Proteome of an isoprenol-producing Pseudomonas putida KT2440 strain with CRISPRi knockdown of PP_0813, PP_1769 and PP_4189, compared with a control strain

Pseudomonas putida KT2440 was engineered to make isoprenol, a precursor of a sustainable aviation fuel blendstock. CRISPR interference uses a catalytically dead Cas9 and guide RNAs to block transcription of chosen genes without deleting them. Here a guide array repressed three genes (PP_0813, PP_1769 and PP_4189), which were picked by heuristics and genome-scale modelling as linked to isoprenol production. Whole-cell proteomes were compared with those of a control strain.

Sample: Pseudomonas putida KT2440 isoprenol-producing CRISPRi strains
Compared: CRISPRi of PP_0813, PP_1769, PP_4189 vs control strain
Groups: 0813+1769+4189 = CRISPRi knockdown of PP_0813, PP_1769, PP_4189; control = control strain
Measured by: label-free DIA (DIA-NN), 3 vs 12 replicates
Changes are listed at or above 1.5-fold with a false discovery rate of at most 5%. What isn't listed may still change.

Of 1574 proteins compared, 13 were higher and 26 lower in “0813+1769+4189” than in “control”.

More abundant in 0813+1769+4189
SH3b domain-containing protein (PP_1245): 5-fold, 3/3 agree; DUF6602 domain-containing protein (PP_3707): 4.5-fold, 3/3 agree; Hydantoin racemase, putative (PP_4310): 4.1-fold, 3/3 agree; Pyrroline-5-carboxylate reductase (proC-1): 3.6-fold, 3/3 agree; Acetyl-CoA hydrolase/transferase family protein (PP_0154): 3.5-fold, 3/3 agree; Glucose-1-phosphate thymidylyltransferase (rmlA): 2.9-fold, 3/3 agree; PhoH family protein (PP_1291): 2.3-fold, 3/3 agree; Aldolase/synthase, putative (PP_1791): 2.2-fold, 3/3 agree; Acetyl-CoA carboxylase, biotin carboxylase (accC-2): 2.1-fold, 3/3 agree; Small ribosomal subunit protein uS19 (rpsS): 2-fold, 3/3 agree; Oxaloacetate decarboxylase, alpha subunit (oadA): 2-fold, 3/3 agree; Histidine kinase (cheA): 1.7-fold, 3/3 agree; Histidinol dehydrogenase (hisD): 1.5-fold, 3/3 agree.

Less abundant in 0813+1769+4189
Carbon-nitrogen hydrolase family protein (PP_0382): 6-fold, 2/2 agree; Probable malate:quinone oxidoreductase 1 (mqo1): 6-fold, 3/3 agree; Branched-chain amino acid ABC transporter, ATP-binding protein (braF): 5-fold, 3/3 agree; Fumarylacetoacetase (PP_4620): 4.9-fold, 2/2 agree; Alpha-1,4 glucan phosphorylase (glgP): 4-fold, 3/3 agree; Ethanolamine ammonia-lyase small subunit (eutC): 3.9-fold, 2/2 agree; Aspartate ammonia-lyase (aspA): 3.8-fold, 2/2 agree; L,D-TPase catalytic domain-containing protein (PP_2320): 3-fold, 3/3 agree; Biosynthetic arginine decarboxylase (speA): 3-fold, 3/3 agree; YebG family protein (PP_4616): 2.9-fold, 3/3 agree; Glycine betaine/L-proline ABC transporter, periplasmic binding protein (PP_0296): 2.7-fold, 3/3 agree; DUF1654 domain-containing protein (PP_3901): 2.7-fold, 3/3 agree; Guanosine-3',5'-bis(Diphosphate) 3'-pyrophosphohydrolase (spoT): 2.6-fold, 3/3 agree; Medium-chain-fatty-acid CoA ligase (PP_0763): 2.6-fold, 3/3 agree; Catalase-peroxidase (katG): 2.5-fold, 3/3 agree; Branched-chain amino acid ABC transporter, periplasmic amino acid-binding protein, putative (PP_4841): 2.3-fold, 3/3 agree; 23S rRNA (guanosine-2'-O-)-methyltransferase RlmB (rlmB): 2.3-fold, 3/3 agree; DUF3313 domain-containing protein (PP_3145): 2.2-fold, 3/3 agree; Nitrate-binding protein NasS, putative (PP_2094): 2.1-fold, 3/3 agree; Circularly permuted ATP-grasp type 2 domain-containing protein (PP_2688): 2.1-fold, 3/3 agree; Acetyltransferase, GNAT family (PP_0541): 2-fold, 3/3 agree; Branched-chain amino acid ABC transporter, periplasmic amino acid-binding protein (PP_4867): 1.9-fold, 3/3 agree; Ferroxidase (bfr): 1.8-fold, 3/3 agree; Glutamine synthetase, putative (PP_5183): 1.7-fold, 3/3 agree; Protein kinase (PP_0397): 1.6-fold, 3/3 agree; Acyl-CoA dehydrogenase, putative (PP_0368): 1.5-fold, 3/3 agree.

Several proteins of amino acid and carbon metabolism are lower in the knockdown strain, including aspartate ammonia-lyase, fumarylacetoacetase, ethanolamine ammonia-lyase, a branched-chain amino acid transporter subunit and malate:quinone oxidoreductase. Among the higher proteins are enzymes for dTDP-sugar, proline and histidine synthesis and subunits of acetyl-CoA carboxylase and oxaloacetate decarboxylase.